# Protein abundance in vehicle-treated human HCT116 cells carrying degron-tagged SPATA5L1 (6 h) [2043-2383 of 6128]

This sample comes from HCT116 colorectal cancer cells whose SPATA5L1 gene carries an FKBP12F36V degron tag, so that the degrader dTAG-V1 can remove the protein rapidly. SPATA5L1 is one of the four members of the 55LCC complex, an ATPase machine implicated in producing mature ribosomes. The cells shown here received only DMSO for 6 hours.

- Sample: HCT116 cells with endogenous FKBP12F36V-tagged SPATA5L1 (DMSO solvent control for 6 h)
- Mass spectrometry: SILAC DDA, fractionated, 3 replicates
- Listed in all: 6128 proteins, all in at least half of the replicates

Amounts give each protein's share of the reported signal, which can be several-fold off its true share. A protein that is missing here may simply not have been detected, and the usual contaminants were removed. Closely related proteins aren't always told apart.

RAP2B (Ras-related protein Rap-2b): 68 ppm; CARS2 (Probable cysteine--tRNA ligase, mitochondrial): 68 ppm; HLA-B (HLA class I histocompatibility antigen, B alpha chain): 68 ppm; GNL3L (Guanine nucleotide-binding protein-like 3-like protein): 68 ppm; SPATS2L (SPATS2-like protein): 68 ppm; POLD4 (DNA polymerase delta subunit 4): 68 ppm; PTGFRN (Prostaglandin F2 receptor negative regulator): 68 ppm; UTP25 (U3 small nucleolar RNA-associated protein 25 homolog): 67 ppm; KPNA1 (Importin subunit alpha-5): 67 ppm; PSMB4 (Proteasome subunit beta type-4): 67 ppm; PPFIA1 (Liprin-alpha-1): 67 ppm.
GCLC (Glutamate--cysteine ligase catalytic subunit): 67 ppm; BCAS2 (Pre-mRNA-splicing factor SPF27): 67 ppm; YME1L1 (ATP-dependent zinc metalloprotease YME1L1): 67 ppm; POLR1E (DNA-directed RNA polymerase I subunit RPA49): 67 ppm; VPS28 (Vacuolar protein sorting-associated protein 28 homolog): 67 ppm; MED23 (Mediator of RNA polymerase II transcription subunit 23): 67 ppm; GPKOW (G-patch domain and KOW motifs-containing protein): 67 ppm; SMAP (Small acidic protein): 67 ppm; COPS6 (COP9 signalosome complex subunit 6): 67 ppm; FLYWCH2 (FLYWCH family member 2): 67 ppm; NMD3 (60S ribosomal export protein NMD3): 67 ppm.
PRKRA (Interferon-inducible double-stranded RNA-dependent protein kinase activator A): 67 ppm; CORO7 (Coronin-7): 67 ppm; MRPS16 (Small ribosomal subunit protein bS16m): 67 ppm; CUTC (Copper homeostasis protein cutC homolog): 67 ppm; ATP6V0A1 (V-type proton ATPase 116 kDa subunit a 1): 66 ppm; JMJD6 (Bifunctional arginine demethylase and lysyl-hydroxylase JMJD6): 66 ppm; METTL3 (N(6)-adenosine-methyltransferase catalytic subunit METTL3): 66 ppm; ZW10 (Centromere/kinetochore protein zw10 homolog): 66 ppm; SCAF8 (SR-related and CTD-associated factor 8): 66 ppm; CD2BP2 (CD2 antigen cytoplasmic tail-binding protein 2): 66 ppm; SEC13 (Protein SEC13 homolog): 66 ppm.
COIL (Coilin): 66 ppm; CRNKL1 (Crooked neck-like protein 1): 66 ppm; MTX1 (Metaxin-1): 66 ppm; PDIA5 (Protein disulfide-isomerase A5): 66 ppm; CD59 (CD59 glycoprotein): 66 ppm; PFDN4 (Prefoldin subunit 4): 66 ppm; SDF4 (45 kDa calcium-binding protein): 65 ppm; HSPA12A (Heat shock 70 kDa protein 12A): 65 ppm; SSU72 (RNA polymerase II subunit A C-terminal domain phosphatase SSU72): 65 ppm; HLA-C (HLA class I histocompatibility antigen, C alpha chain): 65 ppm; LSS (Lanosterol synthase): 65 ppm.
OSBPL8 (Oxysterol-binding protein-related protein 8): 65 ppm; DPP7 (Dipeptidyl peptidase 2): 65 ppm; NUP188 (Nucleoporin NUP188): 65 ppm; AP2M1 (AP-2 complex subunit mu): 65 ppm; GNS (N-acetylglucosamine-6-sulfatase): 65 ppm; CIRBP (Cold-inducible RNA-binding protein): 65 ppm; ATRX (Transcriptional regulator ATRX): 65 ppm; EXOSC6 (Exosome complex component MTR3): 65 ppm; DOHH (Deoxyhypusine hydroxylase): 65 ppm; PACSIN3 (Protein kinase C and casein kinase substrate in neurons protein 3): 64 ppm; UBL4A (Ubiquitin-like protein 4A): 64 ppm.
M6PR (Cation-dependent mannose-6-phosphate receptor): 64 ppm; RAD21 (Double-strand-break repair protein rad21 homolog): 64 ppm; LLGL1 (Lethal(2) giant larvae protein homolog 1): 64 ppm; LRRC1 (Leucine-rich repeat-containing protein 1): 64 ppm; RIOX2 (Ribosomal oxygenase 2): 64 ppm; PPIH (Peptidyl-prolyl cis-trans isomerase H): 64 ppm; RDH11 (Retinol dehydrogenase 11): 64 ppm; BAIAP2L1 (BAR/IMD domain-containing adapter protein 2-like 1): 64 ppm; USP9X (Ubiquitin carboxyl-terminal hydrolase 9X): 64 ppm; ARIH1 (E3 ubiquitin-protein ligase ARIH1): 64 ppm; MARCKSL1 (MARCKS-related protein): 64 ppm.
SH3BGRL (Adapter SH3BGRL): 64 ppm; UBE2Z (Ubiquitin-conjugating enzyme E2 Z): 64 ppm; GMPR2 (GMP reductase 2): 64 ppm; MOB1A (MOB kinase activator 1A): 64 ppm; COPS7B (COP9 signalosome complex subunit 7b): 64 ppm; UCHL3 (Ubiquitin carboxyl-terminal hydrolase isozyme L3): 63 ppm; MSX2 (Homeobox protein MSX-2): 63 ppm; SMNDC1 (Survival of motor neuron-related-splicing factor 30): 63 ppm; ST14 (Suppressor of tumorigenicity 14 protein): 63 ppm; CIAO1 (Probable cytosolic iron-sulfur protein assembly protein CIAO1): 63 ppm; MRPS24 (Small ribosomal subunit protein uS3m): 63 ppm.
FAHD1 (Oxaloacetate tautomerase FAHD1, mitochondrial): 63 ppm; EXOSC8 (Exosome complex component RRP43): 63 ppm; STAG2 (Cohesin subunit SA-2): 63 ppm; ATP5MG (ATP synthase F(0) complex subunit g, mitochondrial): 63 ppm; ECPAS (Proteasome adapter and scaffold protein ECM29): 63 ppm; DAD1 (Dolichyl-diphosphooligosaccharide--protein glycosyltransferase subunit DAD1): 63 ppm; FXR2 (RNA-binding protein FXR2): 63 ppm; ARHGEF16 (Rho guanine nucleotide exchange factor 16): 63 ppm; CELF1 (CUGBP Elav-like family member 1): 63 ppm; CDA (Cytidine deaminase): 63 ppm; ARL6IP5 (PRA1 family protein 3): 62 ppm.
SNX9 (Sorting nexin-9): 62 ppm; MRPL43 (Large ribosomal subunit protein mL43): 62 ppm; KIF3B (Kinesin-like protein KIF3B): 62 ppm; SLC25A13 (Electrogenic aspartate/glutamate antiporter SLC25A13, mitochondrial): 62 ppm; SMARCB1 (SWI/SNF-related matrix-associated actin-dependent regulator of chromatin subfamily B member 1): 62 ppm; ARPC2 (Actin-related protein 2/3 complex subunit 2): 62 ppm; MAPK14 (Mitogen-activated protein kinase 14): 62 ppm; WDR82 (WD repeat-containing protein 82): 62 ppm; KIFBP (KIF-binding protein): 62 ppm; CNBP (CCHC-type zinc finger nucleic acid binding protein): 62 ppm; TPX2 (Targeting protein for Xklp2): 62 ppm.
ACBD3 (Golgi resident protein GCP60): 62 ppm; MRPS18A (Large ribosomal subunit protein mL66): 62 ppm; ARHGAP29 (Rho GTPase-activating protein 29): 62 ppm; LLGL2 (LLGL scribble cell polarity complex component 2): 62 ppm; CEP131 (Centrosomal protein of 131 kDa): 62 ppm; GDAP1 (Ganglioside-induced differentiation-associated protein 1): 61 ppm; HMGA2 (High mobility group protein HMGI-C): 61 ppm; VIRMA (Protein virilizer homolog): 61 ppm; HTATSF1 (17S U2 SnRNP complex component HTATSF1): 61 ppm; NCAPD2 (Condensin complex subunit 1): 61 ppm; POGZ (Pogo transposable element with ZNF domain): 61 ppm.
SEC24C (Protein transport protein Sec24C): 61 ppm; USP15 (Ubiquitin carboxyl-terminal hydrolase 15): 61 ppm; NXF1 (Nuclear RNA export factor 1): 61 ppm; SUGP2 (SURP and G-patch domain-containing protein 2): 61 ppm; PHLDB2 (Pleckstrin homology-like domain family B member 2): 61 ppm; RLIG1 (RNA ligase 1): 61 ppm; ABI1 (Abl interactor 1): 61 ppm; P3H1 (Prolyl 3-hydroxylase 1): 61 ppm; PPP1CC (Serine/threonine-protein phosphatase PP1-gamma catalytic subunit): 61 ppm; ERGIC1 (Endoplasmic reticulum-Golgi intermediate compartment protein 1): 60 ppm; RPL26L1 (Ribosomal protein uL24-like): 60 ppm.
STK39 (STE20/SPS1-related proline-alanine-rich protein kinase): 60 ppm; COX7A2 (Cytochrome c oxidase subunit 7A2, mitochondrial): 60 ppm; SNX12 (Sorting nexin-12): 60 ppm; HDDC2 (5'-deoxynucleotidase HDDC2): 60 ppm; GNA13 (Guanine nucleotide-binding protein subunit alpha-13): 60 ppm; SULT1A4/SULT1A3 (Sulfotransferase 1A4): 60 ppm; MAP2K4 (Dual specificity mitogen-activated protein kinase kinase 4): 60 ppm; DDX28 (Probable ATP-dependent RNA helicase DDX28): 60 ppm; PLOD1 (Procollagen-lysine,2-oxoglutarate 5-dioxygenase 1): 59 ppm; PPIG (Peptidyl-prolyl cis-trans isomerase G): 59 ppm; TMED7 (Transmembrane emp24 domain-containing protein 7): 59 ppm.
RHOG (Rho-related GTP-binding protein RhoG): 59 ppm; ARF5 (ADP-ribosylation factor 5): 59 ppm; CLIP1 (CAP-Gly domain-containing linker protein 1): 59 ppm; DRAP1 (Dr1-associated corepressor): 59 ppm; MRPS12 (Small ribosomal subunit protein uS12m): 59 ppm; PARVA (Alpha-parvin): 59 ppm; DHX16 (Pre-mRNA-splicing factor ATP-dependent RNA helicase DHX16): 59 ppm; PTPRF (Receptor-type tyrosine-protein phosphatase F): 59 ppm; PPP4R3A (Serine/threonine-protein phosphatase 4 regulatory subunit 3A): 59 ppm; MRPL24 (Large ribosomal subunit protein uL24m): 59 ppm; IRGQ (Immunity-related GTPase family Q protein): 58 ppm.
CHP1 (Calcineurin B homologous protein 1): 58 ppm; ASL (Argininosuccinate lyase): 58 ppm; WAPL (Wings apart-like protein homolog): 58 ppm; NOL11 (Nucleolar protein 11): 58 ppm; MPI (Mannose-6-phosphate isomerase): 58 ppm; GBE1 (1,4-alpha-glucan-branching enzyme): 58 ppm; MIX23 (Protein MIX23): 58 ppm; GIT1 (ARF GTPase-activating protein GIT1): 58 ppm; LARP7 (La-related protein 7): 58 ppm; PPP1R13L (RelA-associated inhibitor): 58 ppm; ERCC2 (General transcription and DNA repair factor IIH helicase subunit XPD): 58 ppm.
XAB2 (Pre-mRNA-splicing factor SYF1): 58 ppm; TTN (Titin): 58 ppm; PSME4 (Proteasome activator complex subunit 4): 58 ppm; CDK9 (Cyclin-dependent kinase 9): 58 ppm; SPATS2 (Spermatogenesis-associated serine-rich protein 2): 58 ppm; INTS1 (Integrator complex subunit 1): 58 ppm; VCPIP1 (Deubiquitinating protein VCPIP1): 58 ppm; UTP3 (Something about silencing protein 10): 58 ppm; COPZ1 (Coatomer subunit zeta-1): 57 ppm; DDRGK1 (DDRGK domain-containing protein 1): 57 ppm; TPM1 (Tropomyosin 1): 57 ppm.
PLCB3 (1-phosphatidylinositol 4,5-bisphosphate phosphodiesterase beta-3): 57 ppm; GTPBP10 (GTP-binding protein 10): 57 ppm; NUP88 (Nuclear pore complex protein Nup88): 57 ppm; PKP2 (Plakophilin-2): 57 ppm; SETD7 (Histone-lysine N-methyltransferase SETD7): 57 ppm; PLXNA3 (Plexin-A3): 57 ppm, found in 2 of 3; DDX31 (ATP-dependent DNA helicase DDX31): 57 ppm; LRRFIP2 (Leucine-rich repeat flightless-interacting protein 2): 57 ppm; CCDC12 (Coiled-coil domain-containing protein 12): 57 ppm; TRAPPC3 (Trafficking protein particle complex subunit 3): 57 ppm; MAN2B1 (Lysosomal alpha-mannosidase): 57 ppm.
MAIP1 (m-AAA protease-interacting protein 1, mitochondrial): 57 ppm; CSNK1A1/CSNK1A1L (Casein kinase I isoform alpha): 57 ppm; AP1M1 (AP-1 complex subunit mu-1): 57 ppm; COG3 (Conserved oligomeric Golgi complex subunit 3): 57 ppm; SNAP23 (Synaptosomal-associated protein 23): 57 ppm; COX7C (Cytochrome c oxidase subunit 7C, mitochondrial): 57 ppm, found in 2 of 3; GTF2E2 (Transcription initiation factor IIE subunit beta): 57 ppm; FTO (Alpha-ketoglutarate-dependent dioxygenase FTO): 57 ppm; ABCC1 (Multidrug resistance-associated protein 1): 56 ppm; NT5C2 (Cytosolic purine 5'-nucleotidase): 56 ppm; NUBP2 (Cytosolic Fe-S cluster assembly factor NUBP2): 56 ppm.
SHPK (Sedoheptulokinase): 56 ppm; ACTR8 (Actin-related protein 8): 56 ppm; OCLN (Occludin): 56 ppm, found in 2 of 3; QTRT1 (Queuine tRNA-ribosyltransferase catalytic subunit 1): 56 ppm; LUZP1 (Leucine zipper protein 1): 56 ppm; PDPR (Pyruvate dehydrogenase phosphatase regulatory subunit, mitochondrial): 56 ppm; CD109 (CD109 antigen): 56 ppm; MCTS1/MCTS2 (Malignant T-cell-amplified sequence 1): 56 ppm; SLC39A14 (Metal cation symporter ZIP14): 56 ppm; PPP4R2 (Serine/threonine-protein phosphatase 4 regulatory subunit 2): 56 ppm; SCYL1 (N-terminal kinase-like protein): 56 ppm.
IGBP1 (Immunoglobulin-binding protein 1): 56 ppm; QDPR (Dihydropteridine reductase): 56 ppm; UPF2 (Regulator of nonsense transcripts 2): 56 ppm; SRSF5 (Serine/arginine-rich splicing factor 5): 56 ppm; NOP10 (H/ACA ribonucleoprotein complex subunit 3): 56 ppm; SH3GLB2 (Endophilin-B2): 56 ppm; AGO2 (Protein argonaute-2): 56 ppm; RBM34 (RNA-binding protein 34): 56 ppm; SDCBP (Syntenin-1): 56 ppm; DHFR (Dihydrofolate reductase): 56 ppm; GTSF1 (Gametocyte-specific factor 1): 56 ppm.
DCUN1D1 (DCN1-like protein 1): 56 ppm; HOOK1 (Protein Hook homolog 1): 56 ppm; RAB3GAP2 (Rab3 GTPase-activating protein non-catalytic subunit): 56 ppm; RUFY1 (RUN and FYVE domain-containing protein 1): 56 ppm; PCBD1 (Pterin-4-alpha-carbinolamine dehydratase): 56 ppm; ARPC1B (Actin-related protein 2/3 complex subunit 1B): 56 ppm; LZTFL1 (Leucine zipper transcription factor-like protein 1): 55 ppm; BAX (Apoptosis regulator BAX): 55 ppm; CPSF3 (Cleavage and polyadenylation specificity factor subunit 3): 55 ppm; TUBG1/TUBG2 (Tubulin gamma-1 chain): 55 ppm; SPCS1 (Signal peptidase complex subunit 1): 55 ppm.
PPAN (Suppressor of SWI4 1 homolog): 55 ppm; HSF1 (Heat shock factor protein 1): 55 ppm; TIGAR (Fructose-2,6-bisphosphatase TIGAR): 55 ppm; ZPR1 (Zinc finger protein ZPR1): 55 ppm; CMSS1 (Protein CMSS1): 55 ppm; MYCBP2 (E3 ubiquitin-protein ligase MYCBP2): 55 ppm; STX7 (Syntaxin-7): 55 ppm; COA3 (Cytochrome c oxidase assembly factor 3 homolog, mitochondrial): 55 ppm; SURF6 (Surfeit locus protein 6): 55 ppm; UFL1 (E3 UFM1-protein ligase 1): 55 ppm; DDAH1 (N(G),N(G)-dimethylarginine dimethylaminohydrolase 1): 55 ppm.
ERAL1 (GTPase Era, mitochondrial): 55 ppm; ASRGL1 (Isoaspartyl peptidase/L-asparaginase): 55 ppm; MTX2 (Metaxin-2): 55 ppm; NHLRC2 (NHL repeat-containing protein 2): 55 ppm; NCAPG (Condensin complex subunit 3): 55 ppm; DHCR7 (7-dehydrocholesterol reductase): 55 ppm; FSD1 (Fibronectin type III and SPRY domain-containing protein 1): 55 ppm; GFM2 (Ribosome-releasing factor 2, mitochondrial): 54 ppm; IRF2BPL (Probable E3 ubiquitin-protein ligase IRF2BPL): 54 ppm; CTSZ (Cathepsin Z): 54 ppm; BLM (RecQ-like DNA helicase BLM): 54 ppm.
CWF19L1 (CWF19-like protein 1): 54 ppm; VPS37B (Vacuolar protein sorting-associated protein 37B): 54 ppm; OAS3 (2'-5'-oligoadenylate synthase 3): 54 ppm; NUP43 (Nucleoporin Nup43): 54 ppm; GMPPB (Mannose-1-phosphate guanylyltransferase catalytic subunit beta): 54 ppm; ACOX1 (Peroxisomal acyl-coenzyme A oxidase 1): 54 ppm; YTHDF3 (YTH domain-containing family protein 3): 54 ppm; LLPH (Protein LLP homolog): 54 ppm; TIMM9 (Mitochondrial import inner membrane translocase subunit Tim9): 54 ppm; EPS15 (Epidermal growth factor receptor substrate 15): 54 ppm; PI4K2A (Phosphatidylinositol 4-kinase type 2-alpha): 53 ppm.
ROCK1 (Rho-associated protein kinase 1): 53 ppm; DNAJC11 (DnaJ homolog subfamily C member 11): 53 ppm; PPP2R1B (Serine/threonine-protein phosphatase 2A 65 kDa regulatory subunit A beta isoform): 53 ppm; IVD (Isovaleryl-CoA dehydrogenase, mitochondrial): 53 ppm; DGLUCY (D-glutamate cyclase, mitochondrial): 53 ppm; PIP4K2C (Phosphatidylinositol 5-phosphate 4-kinase type-2 gamma): 53 ppm; SPG7 (Mitochondrial inner membrane m-AAA protease component paraplegin): 53 ppm, found in 2 of 3; PPP6R2 (Serine/threonine-protein phosphatase 6 regulatory subunit 2): 53 ppm, found in 2 of 3; TFB1M (Dimethyladenosine transferase 1, mitochondrial): 53 ppm; PPIE (Peptidyl-prolyl cis-trans isomerase E): 53 ppm; XRCC1 (X-ray repair cross complementing 1): 53 ppm.
CHCHD6 (MICOS complex subunit MIC25): 53 ppm; CBX8 (Chromobox protein homolog 8): 53 ppm; HS1BP3 (HCLS1-binding protein 3): 53 ppm; RAB35 (Ras-related protein Rab-35): 53 ppm; ASAH1 (Acid ceramidase): 53 ppm; GLUL (Glutamine synthetase): 53 ppm; SNCG (Gamma-synuclein): 53 ppm; CCDC137 (Coiled-coil domain-containing protein 137): 53 ppm; LYN (Tyrosine-protein kinase Lyn): 53 ppm; TOP2B (DNA topoisomerase 2-beta): 53 ppm; PPT1 (Palmitoyl-protein thioesterase 1): 52 ppm.
GAK (Cyclin-G-associated kinase): 52 ppm; GYG1 (Glycogenin-1): 52 ppm; STRN3 (Striatin-3): 52 ppm; TUBA1B (Tubulin alpha-1B chain): 52 ppm; ATG4B (Cysteine protease ATG4B): 52 ppm; FAHD2A/FAHD2B (Oxaloacetate tautomerase FAHD2A, mitochondrial): 52 ppm; EIF2B3 (Translation initiation factor eIF2B subunit gamma): 52 ppm; SRI (Sorcin): 52 ppm; UBE3A (Ubiquitin-protein ligase E3A): 52 ppm; FAM136A (Protein FAM136A): 52 ppm; NUDCD2 (NudC domain-containing protein 2): 52 ppm.
TMF1 (TATA element modulatory factor): 52 ppm; BRD4 (Bromodomain-containing protein 4): 52 ppm; ARFGAP1 (ADP-ribosylation factor GTPase-activating protein 1): 52 ppm; CENPV (Centromere protein V): 52 ppm; RAI14 (Ankycorbin): 52 ppm; UBQLN4 (Ubiquilin-4): 52 ppm; TMEM214 (Transmembrane protein 214): 52 ppm; GMPPA (Mannose-1-phosphate guanylyltransferase regulatory subunit alpha): 52 ppm; GCSH (Glycine cleavage system H protein, mitochondrial): 52 ppm; CRYZL1 (Quinone oxidoreductase-like protein 1): 51 ppm; CTH (Cystathionine gamma-lyase): 51 ppm.
INTS6 (Integrator complex subunit 6): 51 ppm; FXN (Frataxin, mitochondrial): 51 ppm; PPIL3 (Peptidyl-prolyl cis-trans isomerase-like 3): 51 ppm; PTER (N-acetyltaurine hydrolase): 51 ppm; DOCK5 (Dedicator of cytokinesis protein 5): 51 ppm; PNPLA6 (Patatin-like phospholipase domain-containing protein 6): 51 ppm; PRCC (Proline-rich protein PRCC): 51 ppm; CASK (Peripheral plasma membrane protein CASK): 51 ppm; TFCP2 (Alpha-globin transcription factor CP2): 51 ppm; IKBIP (Inhibitor of nuclear factor kappa-B kinase-interacting protein): 51 ppm; SEC24A (Protein transport protein Sec24A): 51 ppm.
CC2D1A (Coiled-coil and C2 domain-containing protein 1A): 51 ppm; HBS1L (HBS1-like protein): 51 ppm; SCPEP1 (Retinoid-inducible serine carboxypeptidase): 51 ppm; DIMT1 (Dimethyladenosine transferase): 51 ppm; PCM1 (Pericentriolar material 1): 51 ppm; PML (Protein PML): 51 ppm; YAP1 (Transcriptional coactivator YAP1): 51 ppm; MYO1E (Unconventional myosin-Ie): 51 ppm; S100A2 (Protein S100-A2): 51 ppm; ARFIP2 (Arfaptin-2): 51 ppm; NUBP1 (Cytosolic Fe-S cluster assembly factor NUBP1): 51 ppm.
EHHADH (Peroxisomal bifunctional enzyme): 51 ppm; GSDMD (Gasdermin-D): 50 ppm; CARHSP1 (Calcium-regulated heat-stable protein 1): 50 ppm; IL18 (Interleukin-18): 50 ppm; NUCKS1 (Nuclear ubiquitous casein and cyclin-dependent kinase substrate 1): 50 ppm; FLOT2 (Flotillin-2): 50 ppm; CTR9 (RNA polymerase-associated protein CTR9 homolog): 50 ppm; GOLGA4 (Golgin subfamily A member 4): 50 ppm; ELOA (Elongin-A): 50 ppm; RCN2 (Reticulocalbin-2): 50 ppm; XPO7 (Exportin-7): 50 ppm.
PDCD2L (Programmed cell death protein 2-like): 50 ppm; ZNRD2 (Protein ZNRD2): 50 ppm; CHCHD2/CHCHD2P9 (Coiled-coil-helix-coiled-coil-helix domain-containing protein 2): 50 ppm; MAP2K3 (Dual specificity mitogen-activated protein kinase kinase 3): 50 ppm; LSM12 (Protein LSM12): 50 ppm; MRM3 (rRNA methyltransferase 3, mitochondrial): 50 ppm; AP1M2 (AP-1 complex subunit mu-2): 50 ppm; ARFGAP2 (ADP-ribosylation factor GTPase-activating protein 2): 50 ppm; ARHGAP17 (Rho GTPase-activating protein 17): 50 ppm; ATAD1 (Outer mitochondrial transmembrane helix translocase): 50 ppm; ACADS (Short-chain specific acyl-CoA dehydrogenase, mitochondrial): 50 ppm.